Title: VIT_05s0077g02020 soluble epoxide hydrolase in Vitis vinifera

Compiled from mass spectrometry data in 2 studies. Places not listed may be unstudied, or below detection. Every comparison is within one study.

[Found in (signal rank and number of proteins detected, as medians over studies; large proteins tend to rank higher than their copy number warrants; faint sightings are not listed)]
• leaf (Vitis vinifera with Grapevine red blotch virus) | no. 500 of 3000 (1 study)
• young leaf (Vitis vinifera with Grapevine red blotch virus) | no. 450 of 2400 (1 study)
• young leaf | no. 480 of 2400 (1 study)
• leaf | no. 530 of 2900 (1 study)
• leaf petiole | no. 660 of 3900 (1 study)
• leaf petiole (Vitis vinifera with Grapevine red blotch virus) | no. 730 of 4000 (1 study)

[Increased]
• post-veraison vs pre-veraison — berry mesocarp of Niagara Rosada grapevine — 3.2-fold (n=3)
• post-veraison vs veraison — berry mesocarp of Niagara Rosada grapevine — 2.8-fold (n=3)